Gallus gallus VPS36 (Vacuolar protein-sorting-associated protein 36)

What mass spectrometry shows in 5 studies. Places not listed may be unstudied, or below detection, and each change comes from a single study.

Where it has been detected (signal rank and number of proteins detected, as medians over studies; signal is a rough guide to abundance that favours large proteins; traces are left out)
* chondrogenic micromass culture [no. 2100 of 5900 (1 study)]
* DT40 cells [no. 2200 of 4100 (1 study)]
* midbrain [no. 2700 of 5800 (1 study)]
* brain [no. 3300 of 6300 (1 study)]
* liver [no. 3500 of 5300 (1 study)]